Title: Mus musculus Sap30l Histone deacetylase complex subunit SAP30L

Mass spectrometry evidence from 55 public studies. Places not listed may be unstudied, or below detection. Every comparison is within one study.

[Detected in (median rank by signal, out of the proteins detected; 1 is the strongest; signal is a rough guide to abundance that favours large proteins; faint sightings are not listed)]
• forebrain excitatory neurons: rank 2000 of 4700 (1 study)
• microglia: rank 2700 of 6700 (4 studies, 1300 to 4600)
• CD4+ T cells: rank 3000 of 7100 (6 studies, 1900 to 4800)
• naive CD4+ T cells: rank 2600 of 3800 (1 study)
• glomerulus: rank 3600 of 7400 (2 studies, 2200 to 5000)
• astrocytes: rank 3500 of 6800 (2 studies)
• natural killer cells: rank 2900 of 4600 (1 study)
• T cells: rank 3100 of 5100 (2 studies, 2400 to 3700)
• CD8+ T cells: rank 4000 of 7400 (4 studies, 3000 to 4500)
• cerebellum: rank 3900 of 6800 (2 studies, 3100 to 4700)
• tenocytes: rank 3800 of 6200 (1 study)
• spleen: rank 4300 of 7100 (2 studies, 4200 to 4400)
• striatum: rank 4600 of 7700 (2 studies, 3700 to 5500)
• kidney glomerulus: rank 5000 of 8800 (1 study)
• Hepa 1-6 cells: rank 4800 of 7800 (1 study)
• intestinal epithelial cells: rank 4700 of 7300 (1 study)
• hypothalamus: rank 4400 of 6300 (1 study)
• bone marrow inflammatory monocytes: rank 4500 of 6700 (1 study)
• liver: rank 4500 of 6500 (3 studies, 3000 to 7400)
• testis: rank 5200 of 8600 (1 study)
• posterior presomitic mesoderm: rank 4800 of 7400 (1 study)
• fibroblasts: rank 5000 of 7900 (1 study)
• anterior presomitic mesoderm: rank 4900 of 7500 (1 study)
• hepatoma cells: rank 5400 of 8600 (1 study)
• lymph node T cells: rank 4900 of 7000 (1 study)
• somites: rank 5100 of 7500 (1 study)
• primary neurons: rank 6000 of 9200 (1 study)
• embryonic fibroblasts: rank 6000 of 8800 (1 study)
• lung: rank 6100 of 9100 (3 studies, 4500 to 6300)

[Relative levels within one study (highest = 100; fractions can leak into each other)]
• microglia 100, cultured microglia 2
• fractions of neural stem cells: nucleus 100, cytosol 24, whole 21

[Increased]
• mouse E14Tg2a embryonic stem cells | 2iL to serum/LIF for 1 day vs 2iL | quantified only in SL day 1 (n=3)
• mouse E14Tg2a embryonic stem cells | 2iL to serum/LIF for 3 days vs 2iL | quantified only in SL day 3 (n=3)
• subcutaneous white adipose tissue of male C57BL/6J mice | cold (5 °C) vs thermoneutral (30 °C), 3 weeks | 1.5× (n=5)

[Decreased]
• primary B cells from mouse lymph nodes | activated vs naive | quantified only in Naive (n=3)
• CD19+ B cells sorted from lymph nodes of adult C57BL/6 mice | LPS and IL-4 (24 h) vs naive | 5.4× (n=3)
• splenic CD23+ B cells from mice, purified and stimulated in vitro | TLR9 ligand added vs none, in wild-type B cells stimulated with anti-IgM and anti-CD40 | 1.8× (n=4)
• splenic CD23+ B cells from mice, purified and stimulated in vitro | TLR9 ligand added vs none, in Rock1 knockout B cells stimulated with anti-IgM and anti-CD40 | 1.7× (n=4)
• B cells purified from lymph nodes of adult C57BL/6 mice | anti-IgM (40 h) vs naive | quantified only in naive (n=3)
• B cells purified from lymph nodes of adult C57BL/6 mice | anti-IgM + anti-CD40 (40 h) vs naive | quantified only in naive (n=3)
• B cells purified from lymph nodes of adult C57BL/6 mice | anti-IgM + IL-4 (40 h) vs naive | 5× (n=3)
• primary CD4+ T cells from mice transduced with a Foxk1 vector vs primary CD4+ T cells from mice transduced with an empty vector | FOXK1 overexpression vs empty vector, non-stimulated | 1.8× (n=4)
• primary CD4+ T cells from mice transduced with an empty vector | CD3/CD28 activation for 24 h vs non-stimulated, empty vector | 1.7× (n=4)
• primary CD4+ T cells from mice transduced with an empty vector | CD3/CD28 activation for 48 h vs non-stimulated, empty vector | 1.6× (n=4)
• CD8+ T cells from wild-type mice | CD3/CD28 stimulation for 48 h vs not stimulated, Foxk1 knockout | 2× (n=4)
• decellularized extracellular matrix of colon from mice | DSS colitis day 10 vs healthy | 2.3× (n=5)
• mouse embryonic stem cell-derived gastruloids | 48 h vs 0 h | quantified only in 0 h (n=3)
• mouse embryonic stem cell-derived gastruloids | 72 h vs 0 h | quantified only in 0 h (n=3)
• mouse embryonic stem cell-derived gastruloids | 96 h vs 0 h | quantified only in 0 h (n=3)
• mouse embryonic stem cell-derived gastruloids | 120 h vs 0 h | quantified only in 0 h (n=3)
• kidney of C57BL/6J mice | 4 weeks vs 1 week of age | 1.7× (n=10)
• quiescent primary lung fibroblasts from mice, grown to confluence in culture | 450 mOsm/l medium vs 350 mOsm/l control, both at 37 °C | 1.4× (n=2)

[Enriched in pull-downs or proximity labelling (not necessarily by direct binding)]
• streptavidin pull-downs of EdU-labelled DNA-bound proteins from murine polyomavirus-infected C57 mouse embryonic fibroblasts | EdU pulse-chase (2 h) vs DMSO control with 2 h chase | quantified only in Chase EdU (n=5)
• anti-TET1 ChIP-MS pull-downs from mouse embryonic stem cells grown in serum plus LIF | TET1 pull-down from wild-type cells vs Tet1 knockout cells | quantified only in wild type (n=3)

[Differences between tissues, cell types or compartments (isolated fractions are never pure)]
• mouse neural stem cells | nucleus vs whole cell input | 4.8× higher (n=4)
• mouse neural stem cells | nucleus vs cytosol | 4× higher (n=4)

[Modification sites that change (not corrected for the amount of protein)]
• S98 phosphorylation (Q5SQF8): ULK1/ULK2 double knockout mouse embryonic fibroblasts | HBSS starvation (1 h) vs fed DMEM, in ULK1-re-expressing cells | 2.2× higher (n=5)